**Acyl-coenzyme A oxidase acox-1.3 (acox-1.3), Caenorhabditis elegans [O62138]**

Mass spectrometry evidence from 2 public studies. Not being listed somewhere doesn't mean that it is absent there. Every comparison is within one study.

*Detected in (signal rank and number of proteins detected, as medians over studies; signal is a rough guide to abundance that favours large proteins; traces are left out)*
- intestine | no. 1400 of 2100 (1 study)
- whole animal | no. 2500 of 6000 (1 study)

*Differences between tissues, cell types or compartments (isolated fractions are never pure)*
- gonad vs intestine, single-worm tissue, in Caenorhabditis elegans: quantified only in intestine, 1 worm (n=6)
- gonad vs intestine, tissue pooled from five worms, in Caenorhabditis elegans: quantified only in intestine, 5 worms (n=4)
- gonad vs intestine, in Caenorhabditis elegans: quantified only in intestine (n=3)